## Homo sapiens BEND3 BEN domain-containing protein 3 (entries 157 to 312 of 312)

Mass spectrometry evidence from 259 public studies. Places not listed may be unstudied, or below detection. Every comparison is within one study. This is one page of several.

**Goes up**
- EBV infection (7 days) vs uninfected, in primary B cells isolated from human peripheral blood and cultured: 2x (n=3)
- EBV infection (14 days) vs uninfected, in primary B cells isolated from human peripheral blood and cultured: 1.6x (n=3)
- prototypic OROV BeAn infection vs mock, in brain organoids derived from human induced pluripotent stem cells: 1.9x (n=3)
- invasive carcinoma vs FOXJ1-negative epithelium, in laser-microdissected epithelial cells from human fallopian tube lesions and high-grade serous carcinoma: 1.9x (n=6)
- heat shock vs control, in crude chromatin fraction of human HEK293 cells: 1.5x (n=3)
- cPDS vs untreated, in human HEK293T cells: 1.8x (n=5)
- narciclasine (24 h) vs DMSO, in human HMC3 microglial cells: 1.9x (n=3)
- Torin2 (24 h) vs DMSO, in human HMC3 microglial cells: 1.6x (n=3)
- iPSC 201B7 vs parental dermal fibroblasts, in human induced pluripotent stem cells 201B7 vs human dermal fibroblasts HDF1388 in culture: quantified only in iPSC (n=3)
- large cell neuroendocrine carcinoma vs adenocarcinoma, in early-stage non-small cell lung cancer tumours: 2.1x (n=10)
- hydroxychloroquine vs water control, in human MIA PaCa-2 pancreatic cancer cells: quantified only in HCQ (n=3)
- 12 h after enzymatic dissociation vs undissociated monolayer, in human induced pluripotent stem cell-derived retinal pigment epithelium monolayers: 1.6x (n=3)
- 48 h after enzymatic dissociation vs undissociated monolayer, in human induced pluripotent stem cell-derived retinal pigment epithelium monolayers: 1.4x (n=3)
- temozolomide for 6 days vs untreated, in human U251 glioblastoma cells under continuous temozolomide treatment: 1.5x (n=5)
- etoposide-resistant WERI-ETOR vs parental WERI-RB1, in human WERI-RB1 retinoblastoma cells: 1.8x (n=5)

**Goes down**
- riboflavin-deficient vs 1 µM riboflavin medium, 144 h, in human A375 melanoma cells: 1.7x (n=5)
- triple-negative breast tumor vs matched adjacent non-tumor tissue, in surgically resected breast tissue from patients with triple-negative breast cancer: 5.1x (n=9)
- day 43 vs day 0 of differentiation, in human cerebral organoids derived from stem cells: 1.5x (n=4)
- day 70 vs day 0 of differentiation, in human cerebral organoids derived from stem cells: 2x (n=4)
- day 120 vs day 0 of differentiation, in human cerebral organoids derived from stem cells: 2.1x (n=4)
- cortical organoids (IDMA medium) vs undifferentiated iPSCs, in 10-week cortical organoids differentiated from human induced pluripotent stem cells vs human induced pluripotent stem cells (UCLiOO017-A-1 line): quantified only in iPSC (n=3)
- embryoid body differentiation vs undifferentiated stem cells, in embryoid bodies differentiated from human H9 embryonic stem cells vs human H9 embryonic stem cells: 1.3x (n=3)
- embryoid body differentiation vs undifferentiated stem cells, in embryoid bodies differentiated from human HS980 embryonic stem cells vs human HS980 embryonic stem cells: 1.6x (n=3)
- MG132 vs DMSO in complete medium, in human HEK293T cells: 1.8x (n=4)
- PSTK knockout vs wild type, in human HT-1080 cells: 2x (n=5)
- PSTK knockout vs wild type, both treated with BSO, in human HT-1080 cells: quantified only in wild type + BSO (n=5)
- PHD2 and GSTP1 double knockout vs control, in human HT29 colorectal cancer cells: 1.7x (n=3)
- Zika virus infection vs mock, in empty-vector control cells, in human Huh7.5 hepatoma cells transduced with lentivirus: 2.2x (n=4)
- dengue virus 2 infection vs mock, in empty-vector control cells, in human Huh7.5 hepatoma cells transduced with lentivirus: 1.8x (n=5)
- replicative senescent vs proliferative, in NP-40-insoluble fraction of human IMR90 lung fibroblasts: 2.2x (n=4)
- replicative senescent vs proliferative, both ATP-supplemented, in NP-40-insoluble fraction of human IMR90 lung fibroblasts: 2x (n=4)
- replicative senescent vs proliferative, in total lysate of human IMR90 lung fibroblasts: 1.9x (n=4)
- DMAG-17 (3 days) vs untreated, in proliferative early-passage human IMR90 lung fibroblasts: 1.6x (n=3)
- serum starvation (0.01% FBS, 1 day) vs complete medium, in proliferative early-passage human IMR90 lung fibroblasts: 2x (n=3)
- replicative senescence vs proliferative cells, in human IMR90 lung fibroblasts: 4.6x (n=4)
- replicative senescence vs proliferative, in human IMR90 lung fibroblasts: 1.5x (n=4)
- replicative senescence vs proliferative, both treated with 8 uM Bortezomib for 4 h, in human IMR90 lung fibroblasts: 1.7x (n=4)
- induced hepatocytes vs iPSCs, both control, in induced hepatocytes differentiated from human iPSCs in culture vs human induced pluripotent stem cells: 7.1x (n=5)
- Ngn2-induced neurons (18 days) vs hiPSCs, in human hiPSC-derived Ngn2-induced neurons vs human hiPSCs: 3.4x (n=2)
- day 2 vs day 0 of neuronal differentiation, in H9 human embryonic stem cells differentiating into induced neurons by NGN2 induction: 1.7x (n=2)
- day 4 vs day 0 of neuronal differentiation, in H9 human embryonic stem cells differentiating into induced neurons by NGN2 induction: 1.7x (n=2)
- day 6 vs day 0 of neuronal differentiation, in H9 human embryonic stem cells differentiating into induced neurons by NGN2 induction: 1.6x (n=2)
- day 8 vs day 0 of neuronal differentiation, in H9 human embryonic stem cells differentiating into induced neurons by NGN2 induction: 2.1x (n=2); this study has 2 more such comparisons
- 9 days of differentiation vs undifferentiated iPSCs, in human iPSC-derived NGN2-induced glial-free excitatory neurons (igNeurons) differentiated from iPSCs: 8.2x (n=3)
- day 40 neurons vs undifferentiated iPSCs, in human iPSC-derived NGN2-induced glial-free excitatory neurons (igNeurons) differentiated from iPSCs: quantified only in iPSC day 0 (n=3)
- day 7 of neuronal induction vs undifferentiated iPSCs, in human iPSC-derived cells carrying doxycycline-inducible NGN2, cultured feeder-free: 4.5x (n=3)
- day 14 of neuronal induction vs undifferentiated iPSCs, in human iPSC-derived cells carrying doxycycline-inducible NGN2, cultured feeder-free: 3.8x (n=3)
- day 60 vs day 5 of maturation, cTnC D65A mutant, in human iPSC-derived cardiomyocytes: 2.6x (n=3)
- iPSC-derived endothelial cells (day 21) vs undifferentiated iPSCs, in human iPSC-derived endothelial cells vs human induced pluripotent stem cells: 12x (n=3)
- day 17 of differentiation vs day 0, in human induced pluripotent stem cells differentiated into keratinocytes in culture: 6x (n=5)
- day 7 of neuronal differentiation vs undifferentiated iPSCs, in human KOLF2.1J iPSCs differentiated into neurons in culture: 2.6x (n=5)
- day 10 of neuronal differentiation vs undifferentiated iPSCs, in human KOLF2.1J iPSCs differentiated into neurons in culture: 4.7x (n=5)
- day 14 of neuronal differentiation vs undifferentiated iPSCs, in human KOLF2.1J iPSCs differentiated into neurons in culture: 5.6x (n=5)
- day 21 of neuronal differentiation vs undifferentiated iPSCs, in human KOLF2.1J iPSCs differentiated into neurons in culture: 5.8x (n=5)
- day 28 of neuronal differentiation vs undifferentiated iPSCs, in human KOLF2.1J iPSCs differentiated into neurons in culture: 7.1x (n=5)
- day 3 vs day 0 of doxycycline-induced NGN3 differentiation, in human NGN3-inducible iPSC-derived neurons (NGN3m line) differentiated in culture: 2x (n=3)
- day 5 vs day 0 of doxycycline-induced NGN3 differentiation, in human NGN3-inducible iPSC-derived neurons (NGN3m line) differentiated in culture: 1.7x (n=3)
- day 11 of differentiation vs day 0 iPSCs, in human Ff-I01 iPSCs differentiated into hepatocyte-like cells in 2D culture: 1.4x (n=3)
- day 13 of differentiation vs day 0 iPSCs, in human Ff-I01 iPSCs differentiated into hepatocyte-like cells in 2D culture: 2.2x (n=3)
- day 17 of differentiation vs day 0 iPSCs, in human Ff-I01 iPSCs differentiated into hepatocyte-like cells in 2D culture: 4.2x (n=2)
- day 21 of differentiation vs day 0 iPSCs, in human Ff-I01 iPSCs differentiated into hepatocyte-like cells in 2D culture: 3.8x (n=3)
- pitavastatin (24 h) vs DMSO, in BRAF-inhibitor resistant cells, in human K029A melanoma cells: 1.3x (n=3)
- heat shock (0 h recovery) vs mock shock, in NP-40-soluble proteins of human K562 cells: 2.7x (n=3)
- heat shock (1 h recovery) vs mock shock, in NP-40-soluble proteins of human K562 cells: 2.1x (n=3)
- day 15 of differentiation vs day 0, wild type, in human LUHMES cells differentiated towards neurons in culture: 2.1x (n=3)
- TGF-β1 (10 days) vs untreated, in human MCF10A cells: 1.3x (n=2)
- STARD7 shRNA knockdown vs control shRNA, in human MCF7 breast cancer cells: 1.6x (n=3)
- palbociclib (7 days) vs DMSO, in serum-containing medium, in human MDA-MB-231 breast cancer cells: 2.2x (n=2)
- palbociclib (7 days) vs DMSO, serum-free medium for the last 24 h, in human MDA-MB-231 breast cancer cells: 1.8x (n=3)
- radioresistant vs parental (radiosensitive), in human MDA-MB-231 triple-negative breast cancer cells: quantified only in parental (n=3)
- E14 (1 µM, 18 h) vs DMSO, in human MM.1S multiple myeloma cells: 1.5x (n=4)
- crenolanib plus HPI-1 combination vs DMSO control, in human MOLM-14 acute myeloid leukemia cells: 1.4x (n=3)
- RMC-7977 (168 h) vs DMSO, in human PANC-1 pancreatic cancer cells: 1.8x (n=3)
- 5 uM brequinar (7 days) vs DMSO, in human PaTu-8902 pancreatic cancer cells: 1.7x (n=3)
- β-boswellic acid (50 µM, 48 h) vs untreated, in human PC-3 prostate cancer cells: 1.7x (n=3)
- day 3 vs day 0 of neuronal induction, 2D culture, in human ReNcell neural stem cells differentiated into neurons: 1.7x (n=2)
- day 8 vs day 0 of neuronal induction, 2D culture, in human ReNcell neural stem cells differentiated into neurons: 2x (n=2)
- day 18 vs day 0 of neuronal induction, 2D culture, in human ReNcell neural stem cells differentiated into neurons: 2.5x (n=2)
- differentiation for 10 days vs undifferentiated, wild type, in human SH-SY5Y neuroblastoma cells: 3.2x (n=3)
- 4 days vs 0 min of differentiation, in human pluripotent stem cells differentiating into cerebral organoids: 1.5x (n=4)
- 8 days vs 0 min of differentiation, in human pluripotent stem cells differentiating into cerebral organoids: 1.8x (n=4)
- hypoxia vs normoxia, both at pH 6.4, in human SW1222 colorectal cancer cells: 1.9x (n=3)
- acidic pH 6.4 vs pH 7.4, both in hypoxia, in human SW1222 colorectal cancer cells: 2x (n=3)
- 2% DMSO vs N2B27 medium without DMSO, in human naive pluripotent stem cells differentiated in 2D culture toward trophectoderm: 2.2x
- H2O2 (20 min) vs untreated, in chromatin fraction of human U2OS cells: 1.6x (n=4)
- H2O2 (60 min) vs untreated, in chromatin fraction of human U2OS cells: 1.8x (n=4)

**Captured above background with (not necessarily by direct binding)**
- N-terminal miniTurbo-SOX10 pull-down vs NLS-miniTurbo control, in streptavidin pull-downs of biotinylated proteins from human A375 melanoma cells expressing miniTurbo-tagged SOX10 vs streptavidin pull-downs of biotinylated proteins from human A375 melanoma cells expressing nuclear-localized miniTurbo: 5.2x (n=3)
- BRD9-TurboID vs mCherry-TurboID control, in streptavidin pull-downs of biotinylated proteins from human A549 cells expressing BRD9-TurboID vs streptavidin pull-downs of biotinylated proteins from human A549 cells expressing mCherry-TurboID: 6.2x (n=3)
- BirA*-ALKBH5 pull-down vs BirA* alone, in streptavidin BioID pull-downs from human HEK293 T-REx Flp-In cells: quantified only in ALKBH5 bait (n=3)
- TurboID-PARP7 pull-down vs parental cells without TurboID, in streptavidin pull-downs of biotinylated proteins from human HAP1 cells: 10x (n=3)
- BirA*Flag-tLT330 pull-down vs BirA*Flag alone, in streptavidin pull-downs from human HEK293 cells: 2.6x (n=3)
- tLT330-BirA*Flag pull-down vs BirA*Flag alone, in streptavidin pull-downs from human HEK293 cells: 4x (n=3)
- BirA*-LSD1 pull-down vs BirA*-NLS, in streptavidin pull-downs from human HEK293T cells transiently expressing BirA* fusion proteins: 2.4x (n=3)
- HDAC1-BirA* pull-down vs BirA*-NLS, in streptavidin pull-downs from human HEK293T cells transiently expressing BirA* fusion proteins: 5.8x (n=3)
- BirA*-CoREST1 pull-down vs BirA*-NLS, in streptavidin pull-downs from human HEK293T cells transiently expressing BirA* fusion proteins: 3.3x (n=3)
- BirA*-PHF21A pull-down vs BirA*-NLS, in streptavidin pull-downs from human HEK293T cells transiently expressing BirA* fusion proteins: 4.6x (n=3)
- organic solvent extraction of cross-linked nucleic acid-protein complexes vs total cell lysate, in human 293T cells: 4x (n=3)
- ZBTB11-GFP pull-down vs GFP alone, in anti-GFP chromatin pull-downs from human HEK293T cells with doxycycline-induced GFP-tagged protein: quantified only in ZBTB11-GFP (n=2)
- ZBTB7A-GFP pull-down vs GFP alone, in anti-GFP chromatin pull-downs from human HEK293T cells with doxycycline-induced GFP-tagged protein: quantified only in ZBTB7A-GFP (n=2)
- GFP-TRIB3 pull-down vs GFP alone, in anti-GFP pull-downs from human HEK293T cells transiently expressing GFP-fusion proteins: 15x (n=3)
- GFP-TRIB3 N-terminal deletion pull-down vs GFP alone, in anti-GFP pull-downs from human HEK293T cells transiently expressing GFP-fusion proteins: 5.6x (n=3)
- GFP-TRIB3 C-terminal deletion pull-down vs GFP alone, in anti-GFP pull-downs from human HEK293T cells transiently expressing GFP-fusion proteins: 28x (n=3)
- PSMA4-BirA* pull-down vs BirA* alone, in streptavidin pull-downs from human HEK293T (Flp-In T-REx 293) cells with tetracycline-induced expression of the biotin ligase BirA*, grown with biotin: 3.6x (n=4)
- TurboID-FOXD1 pull-down vs TurboID alone, in streptavidin pull-downs from human 293T cells expressing TurboID: 5.9x (n=3)
- TurboID-FOXI1 pull-down vs TurboID alone, in streptavidin pull-downs from human 293T cells expressing TurboID: quantified only in FOXI1 bait (n=3)
- TurboID-FOXN4 pull-down vs TurboID alone, in streptavidin pull-downs from human 293T cells expressing TurboID: quantified only in FOXN4 bait (n=3)
- MAFG miniTurbo pull-down (DMSO) vs NLS-miniTurbo control, in streptavidin pull-downs of biotinylated proteins from human HEK293T cells expressing miniTurbo fusions: 12x (n=2)
- ZNF746 miniTurbo pull-down (DMSO) vs NLS-miniTurbo control, in streptavidin pull-downs of biotinylated proteins from human HEK293T cells expressing miniTurbo fusions: 8.1x (n=3)
- APEX2-lamin A fusion vs free APEX2, in streptavidin pull-downs of biotinylated proteins from live human HEK293T cells expressing APEX2 constructs: 3.1x (n=4)
- MBD3-3xFLAG pull-down vs untagged control pull-down, in anti-FLAG pull-downs from nuclear extract of human induced pluripotent stem cells: 160x (n=3)
- MYB ChIP vs IgG ChIP, both dTAG-treated, in ChIP pull-downs of crosslinked chromatin from human Jurkat cells: quantified only in dTAG MYB (n=4)
- IRF9-TurboID vs TurboID-GFP, both with IFN-α2 for 20 min, in streptavidin pull-downs of biotinylated proteins from human MRC-5/hTERT lung fibroblasts expressing TurboID fusions: quantified only in IRF9 20 min (n=3)
- IRF9-TurboID vs TurboID-GFP, both with IFN-α2 for 120 min, in streptavidin pull-downs of biotinylated proteins from human MRC-5/hTERT lung fibroblasts expressing TurboID fusions: quantified only in IRF9 120 min (n=3)
- C/EBPα p42-BirA vs BirA alone, in neutravidin pull-downs of biotinylated proteins from human NB4 cells expressing BirA ligase: 3.7x (n=8)
- C/EBPα p30-BirA vs BirA alone, in neutravidin pull-downs of biotinylated proteins from human NB4 cells expressing BirA ligase: 3.4x (n=4)
- EZH2 ProtA-TurboID vs IgG control, after DMSO, in human NCI-H69 small cell lung cancer cells: 3.8x (n=3)
- NS5 BioID vs negative control, in BioID proximity-labelled proteins from human T-REx HEK293 cells: 5.9x (n=4)
- anti-SUMO2/3 IP vs control IgG IP, in wild-type cells, in immunoprecipitates from human U2OS cells: quantified only in WT SUMO2/3 IP (n=3)
- anti-SUMO2/3 IP vs control IgG IP, in SENP3 knockout cells, in immunoprecipitates from human U2OS cells: quantified only in KO SUMO2/3 IP (n=3)
- SUMO2/3 pull-down vs IgG control pull-down, vehicle-treated, in RIME chromatin pull-downs from human VCaP cells: quantified only in SUMO DMSO vehicle (n=3)

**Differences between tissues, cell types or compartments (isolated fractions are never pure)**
- fibroblasts vs iPSCs, in Homo sapiens: 3.6x lower (n=3)
- foreskin fibroblasts vs H9 embryonic stem cells, in Homo sapiens: 2.4x lower (n=3)
- foreskin fibroblasts vs HS980 embryonic stem cells, in Homo sapiens: 2x lower (n=3)
- nuclear fraction vs cytoplasmic fraction, in Homo sapiens HEK293F cells: quantified only in nucleus input (n=4)
- HT-29 cells vs iPSCs, in Homo sapiens: 2.5x lower (n=3)
- HUVECs vs iPSCs, in Homo sapiens: 17x lower (n=3)
- hiPS cells vs HEK293 cells, both carrying inducible KRAB-dCas9, in Homo sapiens: 2.9x higher (n=3)
- nucleus vs whole cell input, in human neural stem cells: 3.5x higher (n=4)
- nucleus vs cytosol, in human neural stem cells: 15x higher (n=4)
- RKO cells vs iPSCs, in Homo sapiens: 2.6x lower (n=3)

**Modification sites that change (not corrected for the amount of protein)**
- K176 acetylation (Q5T5X7): MS-275 (3 µM, 24 h) vs untreated, in human HAP1 cells: 1.4x lower (n=3)
- K769 acetylation (Q5T5X7): MS-275 (3 µM, 24 h) vs untreated, in human HAP1 cells: 1.3x lower (n=3)
- S164 phosphorylation (Q5T5X7): cisplatin for 24 h vs untreated, V5-CT45 cells, in human OVCAR5 ovarian cancer cells: 2x lower (n=4)
- S164 phosphorylation (Q5T5X7): DYRK1A(WT)-SFB overexpression vs parental, in human RPE-1 retinal pigment epithelial cells: 2.9x lower (n=4)
- S164 phosphorylation (Q5T5X7): kinase-dead DYRK1A(K188R)-SFB vs wild-type DYRK1A-SFB overexpression, in human RPE-1 retinal pigment epithelial cells: 2.2x higher (n=4)
- S164 phosphorylation (Q5T5X7): 4 days vs 0 min of differentiation, in human pluripotent stem cells differentiating into cerebral organoids: 1.6x lower (n=4)
- S164 phosphorylation (Q5T5X7): 8 days vs 0 min of differentiation, in human pluripotent stem cells differentiating into cerebral organoids: 2x lower (n=4)
- S166 phosphorylation (Q5T5X7): DYRK1B-SFB overexpression (doxycycline, 36 h) vs DYRK1B control line, in human RPE1 epithelial cells: 1.4x higher (n=2)
- S33 phosphorylation (Q5T5X7): DYRK1A(WT)-SFB overexpression vs parental, in human RPE-1 retinal pigment epithelial cells: 2.8x lower (n=4)
- S33 phosphorylation (Q5T5X7): kinase-dead DYRK1A(K188R)-SFB vs wild-type DYRK1A-SFB overexpression, in human RPE-1 retinal pigment epithelial cells: 2.1x higher (n=4)
- S348 phosphorylation (Q5T5X7): 8 days vs 0 min of differentiation, in human pluripotent stem cells differentiating into cerebral organoids: 1.7x lower (n=4)
- S356 phosphorylation (Q5T5X7): 4 days vs 0 min of differentiation, in human pluripotent stem cells differentiating into cerebral organoids: 1.7x lower (n=4)
- S356 phosphorylation (Q5T5X7): 8 days vs 0 min of differentiation, in human pluripotent stem cells differentiating into cerebral organoids: 2x lower (n=4)
- S379 phosphorylation (Q5T5X7): 30 min anti-IgM stimulation vs unstimulated, both with DMSO solvent, in human BL-2 Burkitt lymphoma cells: 2x higher (n=2)
- S489 phosphorylation (Q5T5X7): FGF4 (1 h) vs untreated, in human MCF-7 breast cancer cells: 2.3x lower (n=3)
- S516 phosphorylation (Q5T5X7): 8 days vs 0 min of differentiation, in human pluripotent stem cells differentiating into cerebral organoids: 1.7x lower (n=4)
- S54 phosphorylation (Q5T5X7): cisplatin for 24 h vs untreated, V5-CT45 cells, in human OVCAR5 ovarian cancer cells: quantified only in CT45 untreated (n=4)
- S68 phosphorylation (Q5T5X7): 30 min anti-IgM stimulation vs unstimulated, both with DMSO solvent, in human BL-2 Burkitt lymphoma cells: 4.5x lower (n=2)
- S68 phosphorylation (Q5T5X7): 4 days vs 0 min of differentiation, in human pluripotent stem cells differentiating into cerebral organoids: 2.5x lower (n=4)
- S68 phosphorylation (Q5T5X7): 8 days vs 0 min of differentiation, in human pluripotent stem cells differentiating into cerebral organoids: 2.5x lower (n=4)
- S92 phosphorylation (Q5T5X7): 4 days vs 0 min of differentiation, in human pluripotent stem cells differentiating into cerebral organoids: 3.3x lower (n=4)
- S92 phosphorylation (Q5T5X7): 8 days vs 0 min of differentiation, in human pluripotent stem cells differentiating into cerebral organoids: 3.1x lower (n=4)
- S93 phosphorylation (Q5T5X7): 4 days vs 0 min of differentiation, in human pluripotent stem cells differentiating into cerebral organoids: 2.9x lower (n=4)
- S93 phosphorylation (Q5T5X7): 8 days vs 0 min of differentiation, in human pluripotent stem cells differentiating into cerebral organoids: 3x lower (n=4)
- T124 phosphorylation (Q5T5X7): 30 min anti-IgM stimulation vs unstimulated, both with DMSO solvent, in human BL-2 Burkitt lymphoma cells: 1.8x higher (n=2)
- Y127 phosphorylation (Q5T5X7): 10% serum (10 min) vs untreated, in human BT-474 cells: 410x higher (n=4)